Protein composition of wild-type 70S ribosomes from Flavobacterium johnsoniae

Complete 70S ribosomes were purified from wild-type Flavobacterium johnsoniae, a gliding bacterium of the Bacteroidetes. The particles were precipitated, separated by SDS-PAGE, digested in-gel and analysed by label-free mass spectrometry. Ribosomes of this lineage contain an extra large-subunit protein, bL38.

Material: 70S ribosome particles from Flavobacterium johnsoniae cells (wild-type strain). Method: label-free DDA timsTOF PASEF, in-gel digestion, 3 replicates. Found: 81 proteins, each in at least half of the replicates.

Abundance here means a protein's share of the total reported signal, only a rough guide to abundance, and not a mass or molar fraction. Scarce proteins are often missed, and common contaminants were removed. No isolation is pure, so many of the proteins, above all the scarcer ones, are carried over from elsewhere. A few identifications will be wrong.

rank,symbol,accession,name,share (ppm),seen_in
1,rplA,A5FIJ0,Large ribosomal subunit protein uL1,46000,3/3
2,rpsJ,A5FMY2,Small ribosomal subunit protein uS10,44000,3/3
3,rplC,A5FMY1,Large ribosomal subunit protein uL3,41000,3/3
4,rpsB,A5FJG9,Small ribosomal subunit protein uS2,41000,3/3
5,rplS,A5FHV5,Large ribosomal subunit protein bL19,38000,3/3
6,rpsD,A5FN16,Small ribosomal subunit protein uS4,35000,3/3
7,rplQ,A5FN14,Large ribosomal subunit protein bL17,32000,3/3
8,rpsG,A5FMY4,Small ribosomal subunit protein uS7,30000,3/3
9,rplK,A5FIK2,Large ribosomal subunit protein uL11,29000,3/3
10,rpsH,A5FN07,Small ribosomal subunit protein uS8,29000,3/3
11,rpsQ,A5FMZ1,30S ribosomal protein S17,29000,3/3
12,rplL,A5FIJ2,Large ribosomal subunit protein bL12,28000,3/3
13,rpsI,A5FJH0,30S ribosomal protein S9,26000,3/3
14,rpsE,A5FN04,30S ribosomal protein S5,25000,3/3
15,rplB,A5FMZ7,Large ribosomal subunit protein uL2,25000,3/3
16,rpsO,A5FJZ2,Small ribosomal subunit protein uS15,24000,3/3
17,rpsK,A5FN17,Small ribosomal subunit protein uS11,23000,3/3
18,rplP,A5FMZ3,Large ribosomal subunit protein uL16,22000,3/3
19,rpmB,A5F9Z1,Large ribosomal subunit protein bL28,21000,3/3
20,rpsL,A5FMY5,Small ribosomal subunit protein uS12,21000,3/3
21,rplI,A5FE75,Large ribosomal subunit protein bL9,19000,3/3
22,rplE,A5FMY8,Large ribosomal subunit protein uL5,19000,3/3
23,rpsA,A5FG81,30S ribosomal protein S1,18000,3/3
24,rpsM,A5FN18,Small ribosomal subunit protein uS13,17000,3/3
25,rpsC,A5FMZ4,Small ribosomal subunit protein uS3,17000,3/3
26,rpsU,A5FIL0,Small ribosomal subunit protein bS21,17000,3/3
27,rplO,A5FN02,Large ribosomal subunit protein uL15,17000,3/3
28,rplT,A5FP04,Large ribosomal subunit protein bL20,17000,3/3
29,rpsF,A5FE77,Small ribosomal subunit protein bS6,17000,3/3
30,rpmG,A5F9Z0,Large ribosomal subunit protein bL33,16000,3/3
31,rpmE2,A5FNT0,50S ribosomal protein L31,15000,3/3
32,rplD,A5FMY0,Large ribosomal subunit protein uL4,14000,3/3
33,rpmD,A5FN03,Large ribosomal subunit protein uL30,13000,3/3
34,rplM,A5FJH1,50S ribosomal protein L13,13000,3/3
35,rplF,A5FN06,Large ribosomal subunit protein uL6,12000,3/3
36,rplV,A5FMZ5,Large ribosomal subunit protein uL22,12000,3/3
37,rplR,A5FN05,50S ribosomal protein L18,12000,3/3
38,rpsN,A5FN08,Small ribosomal subunit protein uS14,12000,3/3
39,rpsP,A5FKD9,Small ribosomal subunit protein bS16,11000,3/3
40,rplY,A5FKV4,Large ribosomal subunit protein bL25,11000,3/3
41,rplU,A5FJP5,Large ribosomal subunit protein bL21,10000,3/3
42,rpmC,A5FMZ2,Large ribosomal subunit protein uL29,9200,3/3
43,rpmA,A5FJP6,Large ribosomal subunit protein bL27,9100,3/3
44,rplN,A5FMZ0,Large ribosomal subunit protein uL14,8600,3/3
45,rpsS,A5FMZ6,Small ribosomal subunit protein uS19,7100,3/3
46,rpsR,A5FE76,Small ribosomal subunit protein bS18,7100,3/3
47,rplW,A5FMZ8,50S ribosomal protein L23,6600,3/3
48,rpmJ,A5FMZ9,Large ribosomal subunit protein bL36,6600,3/3
49,rplJ,A5FIJ1,Large ribosomal subunit protein uL10,4400,3/3
50,rpmI,A5FP03,Large ribosomal subunit protein bL35,4400,3/3
51,rplX,A5FMY9,Large ribosomal subunit protein uL24,3600,3/3
52,rpsT,A5FA35,Small ribosomal subunit protein bS20,3300,2/3
53,Fjoh_4981,A5F9Y9,DUF4295 domain-containing protein,3100,3/3
54,rpmF,A5FM90,Large ribosomal subunit protein bL32,2400,3/3
55,Fjoh_1935,A5FIJ8,Putative sigma 54 modulation protein/ribosomal protein S30EA,1500,3/3
56,Fjoh_2553,A5FGT8,Bacterial peptide chain release factor 2 (BRF-2),980,3/3
57,prfA,A5FHI8,Peptide chain release factor 1,810,3/3
58,dnaK,A5FGL1,Chaperone protein DnaK,730,3/3
59,rnr,A5FL71,Ribonuclease R,440,3/3
60,rsfS,A5FGN5,Ribosomal silencing factor RsfS,190,3/3
61,groEL,A5FIV1,Chaperonin GroEL,170,3/3
62,rpoC,A5FIJ4,DNA-directed RNA polymerase subunit beta',160,3/3
63,Fjoh_4008,A5FCQ4,KaiC-like protein,120,3/3
64,Fjoh_0403,A5FMY7,SusC-like TonB-dependent receptor,100,3/3
65,Fjoh_0697,A5FM39,OmpA/MotB domain protein,99,3/3
66,Fjoh_1415,A5FK18,PpiC-type peptidyl-prolyl cis-trans isomerase,85,3/3
67,fusA,A5FMY3,Elongation factor G,79,3/3
68,Fjoh_2725,A5FGB6,PhoH family protein,45,3/3
69,Fjoh_1701,A5FJ86,"Trigger factor, N-terminal domain protein",41,2/3
70,tuf,A5FIJ9,Elongation factor Tu,40,3/3
71,Fjoh_4343,A5FBR6,Hypothetical lipoprotein,28,2/3
72,gldL,A5FIS9,GldL,25,2/3
73,rpoB,A5FIJ3,DNA-directed RNA polymerase subunit beta,23,2/3
74,secDF,A5FHP4,Multifunctional fusion protein,23,2/3
75,atpD,A5FLS1,ATP synthase subunit beta,20,2/3
76,Fjoh_2533,A5FGV6,DUF5606 domain-containing protein,19,2/3
77,infB,A5FJF9,Translation initiation factor IF-2,19,3/3
78,Fjoh_0404,A5FMX2,RagB/SusD domain protein,18,2/3
79,gldM,A5FIT0,GldM,14,2/3
80,atpA,A5FL34,ATP synthase subunit alpha,13,2/3
81,clpB,A5FED1,Chaperone protein ClpB,11,2/3

Small- and large-subunit proteins appear at comparable levels, as expected for assembled 70S particles. Ribosomal protein S1 ranks high, and release factor 1 is detected at trace levels.